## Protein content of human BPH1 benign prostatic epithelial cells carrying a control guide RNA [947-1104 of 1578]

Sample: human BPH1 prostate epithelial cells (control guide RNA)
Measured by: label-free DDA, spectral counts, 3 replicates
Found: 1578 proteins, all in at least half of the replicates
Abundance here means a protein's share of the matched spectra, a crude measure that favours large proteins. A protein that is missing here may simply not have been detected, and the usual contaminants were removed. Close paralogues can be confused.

{"rank": 947, "symbol": "PREP", "name": "Prolyl endopeptidase", "share (%)": 0.023, "found_in": "3/3"}
{"rank": 948, "symbol": "PCYOX1", "name": "Prenylcysteine oxidase 1", "share (%)": 0.023, "found_in": "3/3"}
{"rank": 949, "symbol": "NUTF2", "name": "Nuclear transport factor 2", "share (%)": 0.023, "found_in": "3/3"}
{"rank": 950, "symbol": "PTBP3", "name": "Polypyrimidine tract-binding protein 3", "share (%)": 0.023, "found_in": "3/3"}
{"rank": 951, "symbol": "PSMB6", "name": "Proteasome subunit beta type-6", "share (%)": 0.023, "found_in": "3/3"}
{"rank": 952, "symbol": "CISD1", "name": "CDGSH iron-sulfur domain-containing protein 1", "share (%)": 0.023, "found_in": "3/3"}
{"rank": 953, "symbol": "UBE2M", "name": "NEDD8-conjugating enzyme Ubc12", "share (%)": 0.023, "found_in": "3/3"}
{"rank": 954, "symbol": "SEC11A", "name": "Signal peptidase complex catalytic subunit SEC11A", "share (%)": 0.023, "found_in": "3/3"}
{"rank": 955, "symbol": "HADH", "name": "Hydroxyacyl-coenzyme A dehydrogenase, mitochondrial", "share (%)": 0.023, "found_in": "3/3"}
{"rank": 956, "symbol": "SEC61B", "name": "Protein transport protein Sec61 subunit beta", "share (%)": 0.023, "found_in": "3/3"}
{"rank": 957, "symbol": "SEC23A", "name": "Protein transport protein Sec23A", "share (%)": 0.023, "found_in": "3/3"}
{"rank": 958, "symbol": "RTN3", "name": "Reticulon-3", "share (%)": 0.023, "found_in": "3/3"}
{"rank": 959, "symbol": "NUP205", "name": "Nuclear pore complex protein Nup205", "share (%)": 0.023, "found_in": "3/3"}
{"rank": 960, "symbol": "PSMB3", "name": "Proteasome subunit beta type-3", "share (%)": 0.023, "found_in": "3/3"}
{"rank": 961, "symbol": "ARPC3", "name": "Actin-related protein 2/3 complex subunit 3", "share (%)": 0.023, "found_in": "3/3"}
{"rank": 962, "symbol": "PSIP1", "name": "PC4 and SFRS1-interacting protein", "share (%)": 0.023, "found_in": "3/3"}
{"rank": 963, "symbol": "LETM1", "name": "Mitochondrial proton/calcium exchanger protein", "share (%)": 0.023, "found_in": "3/3"}
{"rank": 964, "symbol": "CDK1", "name": "Cyclin dependent kinase 1", "share (%)": 0.023, "found_in": "3/3"}
{"rank": 965, "symbol": "EWSR1", "name": "RNA-binding protein EWS", "share (%)": 0.023, "found_in": "3/3"}
{"rank": 966, "symbol": "LAMC1", "name": "Laminin subunit gamma-1", "share (%)": 0.023, "found_in": "3/3"}
{"rank": 967, "symbol": "SSR1", "name": "Translocon-associated protein subunit alpha", "share (%)": 0.023, "found_in": "3/3"}
{"rank": 968, "symbol": "CSNK2B", "name": "Casein kinase II subunit beta", "share (%)": 0.023, "found_in": "3/3"}
{"rank": 969, "symbol": "SNRPE", "name": "Small nuclear ribonucleoprotein E", "share (%)": 0.023, "found_in": "3/3"}
{"rank": 970, "symbol": "GSTO1", "name": "Glutathione S-transferase omega-1", "share (%)": 0.022, "found_in": "3/3"}
{"rank": 971, "symbol": "ETF1", "name": "Eukaryotic peptide chain release factor subunit 1", "share (%)": 0.022, "found_in": "3/3"}
{"rank": 972, "symbol": "CNPY2", "name": "Protein canopy homolog 2", "share (%)": 0.022, "found_in": "3/3"}
{"rank": 973, "symbol": "CYC1", "name": "Cytochrome c1, heme protein, mitochondrial", "share (%)": 0.022, "found_in": "3/3"}
{"rank": 974, "symbol": "SRSF4", "name": "Serine/arginine-rich splicing factor 4", "share (%)": 0.022, "found_in": "3/3"}
{"rank": 975, "symbol": "G3BP2", "name": "Ras GTPase-activating protein-binding protein 2", "share (%)": 0.022, "found_in": "3/3"}
{"rank": 976, "symbol": "RFC4", "name": "Replication factor C subunit 4", "share (%)": 0.022, "found_in": "3/3"}
{"rank": 977, "symbol": "CPOX", "name": "Oxygen-dependent coproporphyrinogen-III oxidase, mitochondrial", "share (%)": 0.022, "found_in": "3/3"}
{"rank": 978, "symbol": "FAU", "name": "Ubiquitin-like FUBI-ribosomal protein eS30 fusion protein", "share (%)": 0.022, "found_in": "3/3"}
{"rank": 979, "symbol": "GSS", "name": "Glutathione synthetase", "share (%)": 0.022, "found_in": "3/3"}
{"rank": 980, "symbol": "PNPT1", "name": "Polyribonucleotide nucleotidyltransferase 1, mitochondrial", "share (%)": 0.022, "found_in": "3/3"}
{"rank": 981, "symbol": "NASP", "name": "Nuclear autoantigenic sperm protein", "share (%)": 0.022, "found_in": "3/3"}
{"rank": 982, "symbol": "MRPL15", "name": "Large ribosomal subunit protein uL15m", "share (%)": 0.022, "found_in": "3/3"}
{"rank": 983, "symbol": "PTGFRN", "name": "Prostaglandin F2 receptor negative regulator", "share (%)": 0.022, "found_in": "3/3"}
{"rank": 984, "symbol": "HMGB3", "name": "High mobility group protein B3", "share (%)": 0.022, "found_in": "3/3"}
{"rank": 985, "symbol": "USO1", "name": "General vesicular transport factor p115", "share (%)": 0.022, "found_in": "3/3"}
{"rank": 986, "symbol": "GNAI3", "name": "Guanine nucleotide-binding protein G(i) subunit alpha-3", "share (%)": 0.021, "found_in": "3/3"}
{"rank": 987, "symbol": "ACO1", "name": "Cytoplasmic aconitate hydratase", "share (%)": 0.021, "found_in": "3/3"}
{"rank": 988, "symbol": "UFL1", "name": "E3 UFM1-protein ligase 1", "share (%)": 0.021, "found_in": "3/3"}
{"rank": 989, "symbol": "PTGES", "name": "Prostaglandin E synthase", "share (%)": 0.021, "found_in": "3/3"}
{"rank": 990, "symbol": "CYB5B", "name": "Cytochrome b5 type B", "share (%)": 0.021, "found_in": "3/3"}
{"rank": 991, "symbol": "TMED7", "name": "Transmembrane emp24 domain-containing protein 7", "share (%)": 0.021, "found_in": "3/3"}
{"rank": 992, "symbol": "NDUFA8", "name": "NADH dehydrogenase [ubiquinone] 1 alpha subcomplex subunit 8", "share (%)": 0.021, "found_in": "3/3"}
{"rank": 993, "symbol": "MMP14", "name": "Matrix metalloproteinase-14", "share (%)": 0.021, "found_in": "3/3"}
{"rank": 994, "symbol": "HARS1", "name": "Histidine--tRNA ligase, cytoplasmic", "share (%)": 0.021, "found_in": "3/3"}
{"rank": 995, "symbol": "ESD", "name": "S-formylglutathione hydrolase", "share (%)": 0.021, "found_in": "3/3"}
{"rank": 996, "symbol": "EIF4E", "name": "Eukaryotic translation initiation factor 4E", "share (%)": 0.021, "found_in": "3/3"}
{"rank": 997, "symbol": "SLC25A1", "name": "Tricarboxylate transport protein, mitochondrial", "share (%)": 0.021, "found_in": "3/3"}
{"rank": 998, "symbol": "TRA2A", "name": "Transformer-2 protein homolog alpha", "share (%)": 0.021, "found_in": "3/3"}
{"rank": 999, "symbol": "MACROH2A2", "name": "Core histone macro-H2A.2", "share (%)": 0.021, "found_in": "3/3"}
{"rank": 1000, "symbol": "TMEM109", "name": "Voltage-gated monoatomic cation channel TMEM109", "share (%)": 0.021, "found_in": "3/3"}
{"rank": 1001, "symbol": "UBE2I", "name": "SUMO-conjugating enzyme UBC9", "share (%)": 0.021, "found_in": "3/3"}
{"rank": 1002, "symbol": "WDR36", "name": "WD repeat-containing protein 36", "share (%)": 0.021, "found_in": "3/3"}
{"rank": 1003, "symbol": "TMCO1", "name": "Calcium load-activated calcium channel", "share (%)": 0.021, "found_in": "3/3"}
{"rank": 1004, "symbol": "NPTN", "name": "Neuroplastin", "share (%)": 0.021, "found_in": "3/3"}
{"rank": 1005, "symbol": "PDCD6", "name": "Programmed cell death protein 6", "share (%)": 0.021, "found_in": "3/3"}
{"rank": 1006, "symbol": "SUN1", "name": "SUN domain-containing protein 1", "share (%)": 0.021, "found_in": "3/3"}
{"rank": 1007, "symbol": "ANP32E", "name": "Acidic leucine-rich nuclear phosphoprotein 32 family member E", "share (%)": 0.021, "found_in": "3/3"}
{"rank": 1008, "symbol": "ACAT1", "name": "Acetyl-CoA acetyltransferase, mitochondrial", "share (%)": 0.021, "found_in": "3/3"}
{"rank": 1009, "symbol": "YES1", "name": "Tyrosine-protein kinase", "share (%)": 0.021, "found_in": "3/3"}
{"rank": 1010, "symbol": "PMPCA", "name": "Mitochondrial-processing peptidase subunit alpha", "share (%)": 0.021, "found_in": "3/3"}
{"rank": 1011, "symbol": "TIAL1", "name": "Nucleolysin TIAR", "share (%)": 0.021, "found_in": "3/3"}
{"rank": 1012, "symbol": "AIP", "name": "AH receptor-interacting protein", "share (%)": 0.021, "found_in": "3/3"}
{"rank": 1013, "symbol": "SPCS3", "name": "Signal peptidase complex subunit 3", "share (%)": 0.021, "found_in": "3/3"}
{"rank": 1014, "symbol": "LAMP2", "name": "Lysosome-associated membrane glycoprotein 2", "share (%)": 0.021, "found_in": "3/3"}
{"rank": 1015, "symbol": "TXNDC17", "name": "Thioredoxin domain-containing protein 17", "share (%)": 0.021, "found_in": "3/3"}
{"rank": 1016, "symbol": "HCFC1", "name": "Host cell factor 1", "share (%)": 0.021, "found_in": "3/3"}
{"rank": 1017, "symbol": "M6PR", "name": "Cation-dependent mannose-6-phosphate receptor", "share (%)": 0.021, "found_in": "3/3"}
{"rank": 1018, "symbol": "H1-3", "name": "Histone H1.3", "share (%)": 0.021, "found_in": "3/3"}
{"rank": 1019, "symbol": "LGALS3BP", "name": "Galectin-3-binding protein", "share (%)": 0.021, "found_in": "3/3"}
{"rank": 1020, "symbol": "CMPK1", "name": "UMP-CMP kinase", "share (%)": 0.021, "found_in": "3/3"}
{"rank": 1021, "symbol": "SRRM1", "name": "Serine/arginine repetitive matrix protein 1", "share (%)": 0.021, "found_in": "3/3"}
{"rank": 1022, "symbol": "COTL1", "name": "Coactosin-like protein", "share (%)": 0.021, "found_in": "3/3"}
{"rank": 1023, "symbol": "TWF1", "name": "Twinfilin-1", "share (%)": 0.021, "found_in": "3/3"}
{"rank": 1024, "symbol": "SPINT2", "name": "Kunitz-type protease inhibitor 2", "share (%)": 0.021, "found_in": "3/3"}
{"rank": 1025, "symbol": "RANBP1", "name": "Ran-specific GTPase-activating protein", "share (%)": 0.021, "found_in": "3/3"}
{"rank": 1026, "symbol": "GNS", "name": "Glucosamine (N-acetyl)-6-sulfatase", "share (%)": 0.021, "found_in": "3/3"}
{"rank": 1027, "symbol": "DDX50", "name": "ATP-dependent RNA helicase DDX50", "share (%)": 0.021, "found_in": "3/3"}
{"rank": 1028, "symbol": "PRPF6", "name": "Pre-mRNA-processing factor 6", "share (%)": 0.02, "found_in": "3/3"}
{"rank": 1029, "symbol": "SMC1A", "name": "Structural maintenance of chromosomes protein 1A", "share (%)": 0.02, "found_in": "3/3"}
{"rank": 1030, "symbol": "PSME2", "name": "Proteasome activator complex subunit 2", "share (%)": 0.019, "found_in": "3/3"}
{"rank": 1031, "symbol": "NDUFS3", "name": "NADH dehydrogenase [ubiquinone] iron-sulfur protein 3, mitochondrial", "share (%)": 0.019, "found_in": "3/3"}
{"rank": 1032, "symbol": "UQCRB", "name": "Cytochrome b-c1 complex subunit 7", "share (%)": 0.019, "found_in": "3/3"}
{"rank": 1033, "symbol": "SNRPD1", "name": "Small nuclear ribonucleoprotein Sm D1", "share (%)": 0.019, "found_in": "3/3"}
{"rank": 1034, "symbol": "PSMD8", "name": "26S proteasome non-ATPase regulatory subunit 8", "share (%)": 0.019, "found_in": "3/3"}
{"rank": 1035, "symbol": "LAMP1", "name": "Lysosome-associated membrane glycoprotein 1", "share (%)": 0.019, "found_in": "3/3"}
{"rank": 1036, "symbol": "BCCIP", "name": "BRCA2 and CDKN1A-interacting protein", "share (%)": 0.019, "found_in": "3/3"}
{"rank": 1037, "symbol": "ELOB", "name": "Elongin-B", "share (%)": 0.019, "found_in": "3/3"}
{"rank": 1038, "symbol": "ATP5F1E", "name": "ATP synthase F(1) complex subunit epsilon, mitochondrial", "share (%)": 0.019, "found_in": "3/3"}
{"rank": 1039, "symbol": "H3BN98", "name": "40S ribosomal protein S15a", "share (%)": 0.019, "found_in": "3/3"}
{"rank": 1040, "symbol": "DPP3", "name": "Dipeptidyl peptidase 3", "share (%)": 0.019, "found_in": "3/3"}
{"rank": 1041, "symbol": "ADPGK", "name": "ADP-dependent glucokinase", "share (%)": 0.019, "found_in": "3/3"}
{"rank": 1042, "symbol": "USP39", "name": "Ubiquitin carboxyl-terminal hydrolase 39", "share (%)": 0.019, "found_in": "3/3"}
{"rank": 1043, "symbol": "ERGIC3", "name": "Endoplasmic reticulum-Golgi intermediate compartment protein", "share (%)": 0.019, "found_in": "3/3"}
{"rank": 1044, "symbol": "GNPDA1", "name": "Glucosamine-6-phosphate deaminase 1", "share (%)": 0.019, "found_in": "3/3"}
{"rank": 1045, "symbol": "SNRNP40", "name": "U5 small nuclear ribonucleoprotein 40 kDa protein", "share (%)": 0.019, "found_in": "3/3"}
{"rank": 1046, "symbol": "F3", "name": "Tissue factor", "share (%)": 0.019, "found_in": "3/3"}
{"rank": 1047, "symbol": "RAB5A", "name": "Ras-related protein Rab-5A", "share (%)": 0.019, "found_in": "3/3"}
{"rank": 1048, "symbol": "PHF6", "name": "PHD finger protein 6", "share (%)": 0.019, "found_in": "3/3"}
{"rank": 1049, "symbol": "CSNK1A1", "name": "non-specific serine/threonine protein kinase", "share (%)": 0.019, "found_in": "3/3"}
{"rank": 1050, "symbol": "EMD", "name": "Emerin", "share (%)": 0.019, "found_in": "3/3"}
{"rank": 1051, "symbol": "ADRM1", "name": "Proteasomal ubiquitin receptor ADRM1", "share (%)": 0.019, "found_in": "3/3"}
{"rank": 1052, "symbol": "SF3B4", "name": "Splicing factor 3B subunit 4", "share (%)": 0.019, "found_in": "3/3"}
{"rank": 1053, "symbol": "SUMO1", "name": "Small ubiquitin like modifier 1", "share (%)": 0.019, "found_in": "3/3"}
{"rank": 1054, "symbol": "LSM6", "name": "U6 snRNA-associated Sm-like protein LSm6", "share (%)": 0.019, "found_in": "3/3"}
{"rank": 1055, "symbol": "FKBP1A", "name": "Peptidyl-prolyl cis-trans isomerase FKBP1A", "share (%)": 0.019, "found_in": "3/3"}
{"rank": 1056, "symbol": "RAB18", "name": "Ras-related protein Rab-18", "share (%)": 0.019, "found_in": "3/3"}
{"rank": 1057, "symbol": "SCAMP2", "name": "Secretory carrier-associated membrane protein 2", "share (%)": 0.019, "found_in": "3/3"}
{"rank": 1058, "symbol": "GTF2F2", "name": "General transcription factor IIF subunit 2", "share (%)": 0.019, "found_in": "3/3"}
{"rank": 1059, "symbol": "PSAT1", "name": "Phosphoserine aminotransferase", "share (%)": 0.019, "found_in": "3/3"}
{"rank": 1060, "symbol": "PDCD11", "name": "Protein RRP5 homolog", "share (%)": 0.019, "found_in": "3/3"}
{"rank": 1061, "symbol": "PABPC4", "name": "Polyadenylate-binding protein 4", "share (%)": 0.019, "found_in": "3/3"}
{"rank": 1062, "symbol": "PGD", "name": "6-phosphogluconate dehydrogenase, decarboxylating", "share (%)": 0.019, "found_in": "3/3"}
{"rank": 1063, "symbol": "IK", "name": "Protein Red", "share (%)": 0.019, "found_in": "3/3"}
{"rank": 1064, "symbol": "HLA-B", "name": "HLA class I histocompatibility antigen, B alpha chain", "share (%)": 0.019, "found_in": "3/3"}
{"rank": 1065, "symbol": "NAP1L4", "name": "Nucleosome assembly protein 1-like 4", "share (%)": 0.019, "found_in": "3/3"}
{"rank": 1066, "symbol": "RRP15", "name": "RRP15-like protein", "share (%)": 0.019, "found_in": "3/3"}
{"rank": 1067, "symbol": "SGPL1", "name": "Sphingosine-1-phosphate lyase 1", "share (%)": 0.017, "found_in": "3/3"}
{"rank": 1068, "symbol": "PMPCB", "name": "Mitochondrial-processing peptidase subunit beta", "share (%)": 0.017, "found_in": "3/3"}
{"rank": 1069, "symbol": "SLC30A7", "name": "Zinc transporter 7", "share (%)": 0.017, "found_in": "3/3"}
{"rank": 1070, "symbol": "NT5E", "name": "5'-nucleotidase", "share (%)": 0.017, "found_in": "3/3"}
{"rank": 1071, "symbol": "UTP18", "name": "U3 small nucleolar RNA-associated protein 18 homolog", "share (%)": 0.017, "found_in": "3/3"}
{"rank": 1072, "symbol": "RPL7L1", "name": "Ribosomal protein uL30-like", "share (%)": 0.017, "found_in": "3/3"}
{"rank": 1073, "symbol": "RER1", "name": "Protein RER1", "share (%)": 0.017, "found_in": "3/3"}
{"rank": 1074, "symbol": "SURF4", "name": "Surfeit locus protein 4", "share (%)": 0.017, "found_in": "3/3"}
{"rank": 1075, "symbol": "NDUFS2", "name": "NADH dehydrogenase [ubiquinone] iron-sulfur protein 2, mitochondrial", "share (%)": 0.017, "found_in": "3/3"}
{"rank": 1076, "symbol": "ARL6IP5", "name": "PRA1 family protein 3", "share (%)": 0.017, "found_in": "3/3"}
{"rank": 1077, "symbol": "SDF2L1", "name": "Stromal cell-derived factor 2-like protein 1", "share (%)": 0.017, "found_in": "3/3"}
{"rank": 1078, "symbol": "TAPBP", "name": "Tapasin", "share (%)": 0.017, "found_in": "3/3"}
{"rank": 1079, "symbol": "TAF15", "name": "TATA-binding protein-associated factor 2N", "share (%)": 0.017, "found_in": "3/3"}
{"rank": 1080, "symbol": "ROMO1", "name": "Reactive oxygen species modulator 1", "share (%)": 0.017, "found_in": "3/3"}
{"rank": 1081, "symbol": "PPIH", "name": "Peptidyl-prolyl cis-trans isomerase H", "share (%)": 0.017, "found_in": "3/3"}
{"rank": 1082, "symbol": "UQCRQ", "name": "Cytochrome b-c1 complex subunit 8", "share (%)": 0.017, "found_in": "3/3"}
{"rank": 1083, "symbol": "LPCAT2", "name": "Lysophosphatidylcholine acyltransferase 2", "share (%)": 0.017, "found_in": "3/3"}
{"rank": 1084, "symbol": "COX6C", "name": "Cytochrome c oxidase subunit 6C", "share (%)": 0.017, "found_in": "3/3"}
{"rank": 1085, "symbol": "CNBP", "name": "CCHC-type zinc finger nucleic acid binding protein", "share (%)": 0.017, "found_in": "3/3"}
{"rank": 1086, "symbol": "NUP98", "name": "Nuclear pore complex protein Nup98-Nup96", "share (%)": 0.017, "found_in": "3/3"}
{"rank": 1087, "symbol": "GAR1", "name": "H/ACA ribonucleoprotein complex subunit 1", "share (%)": 0.017, "found_in": "3/3"}
{"rank": 1088, "symbol": "CISD2", "name": "CDGSH iron-sulfur domain-containing protein 2", "share (%)": 0.017, "found_in": "3/3"}
{"rank": 1089, "symbol": "TBL2", "name": "Transducin beta-like protein 2", "share (%)": 0.017, "found_in": "3/3"}
{"rank": 1090, "symbol": "PRKAR2A", "name": "cAMP-dependent protein kinase type II-alpha regulatory subunit", "share (%)": 0.017, "found_in": "3/3"}
{"rank": 1091, "symbol": "SAE1", "name": "SUMO-activating enzyme subunit 1", "share (%)": 0.017, "found_in": "3/3"}
{"rank": 1092, "symbol": "CPSF7", "name": "Cleavage and polyadenylation specificity factor subunit 7", "share (%)": 0.017, "found_in": "3/3"}
{"rank": 1093, "symbol": "FKBP8", "name": "Peptidyl-prolyl cis-trans isomerase FKBP8", "share (%)": 0.017, "found_in": "3/3"}
{"rank": 1094, "symbol": "TOR1AIP2", "name": "Torsin-1A-interacting protein 2", "share (%)": 0.017, "found_in": "3/3"}
{"rank": 1095, "symbol": "ATAD1", "name": "Outer mitochondrial transmembrane helix translocase", "share (%)": 0.017, "found_in": "3/3"}
{"rank": 1096, "symbol": "AARS1", "name": "Alanine--tRNA ligase", "share (%)": 0.017, "found_in": "3/3"}
{"rank": 1097, "symbol": "UBAP2L", "name": "Ubiquitin-associated protein 2-like", "share (%)": 0.017, "found_in": "3/3"}
{"rank": 1098, "symbol": "RRP1B", "name": "Ribosomal RNA processing protein 1 homolog B", "share (%)": 0.017, "found_in": "3/3"}
{"rank": 1099, "symbol": "ITGA3", "name": "Integrin alpha-3", "share (%)": 0.017, "found_in": "3/3"}
{"rank": 1100, "symbol": "SLC16A1", "name": "Monocarboxylate transporter 1", "share (%)": 0.017, "found_in": "2/3"}
{"rank": 1101, "symbol": "TSFM", "name": "Elongation factor Ts, mitochondrial", "share (%)": 0.015, "found_in": "2/3"}
{"rank": 1102, "symbol": "SYNJ2BP", "name": "Synaptojanin-2-binding protein", "share (%)": 0.015, "found_in": "2/3"}
{"rank": 1103, "symbol": "CERS2", "name": "Ceramide synthase 2", "share (%)": 0.015, "found_in": "3/3"}
{"rank": 1104, "symbol": "TMEM214", "name": "Transmembrane protein 214", "share (%)": 0.015, "found_in": "3/3"}